Bos taurus Ceramide synthase 2 (CERS2) [Q3ZBF8]

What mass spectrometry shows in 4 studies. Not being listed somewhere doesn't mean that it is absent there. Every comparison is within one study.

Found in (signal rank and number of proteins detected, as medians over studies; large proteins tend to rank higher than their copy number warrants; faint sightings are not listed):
• MDBK cells (Bos taurus with Caprine alphaherpesvirus 1) — #1200 of 3100 (1 study)
• MDBK cells — #1400 of 3100 (1 study)
• granulosa cells — #1600 of 4100 (1 study)
• kidney — #2800 of 5200 (1 study)

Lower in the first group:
• conventional differentiation medium vs undifferentiated myoblasts in myoblast medium, in primary bovine myoblast lines derived from skeletal muscle and expanded in culture: 1.5-fold (n=2)